# CPM – Uncharacterized protein, Cavia porcellus

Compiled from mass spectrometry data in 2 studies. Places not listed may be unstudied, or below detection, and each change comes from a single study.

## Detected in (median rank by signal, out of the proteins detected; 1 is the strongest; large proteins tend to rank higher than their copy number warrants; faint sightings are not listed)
* choroid [#2400 of 6700 (1 study)]
* sclera [#3700 of 6100 (1 study)]

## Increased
* left ventricle free wall of guinea pig hearts; aortic constriction plus isoproterenol heart failure vs sham control: 1.4x (n=4)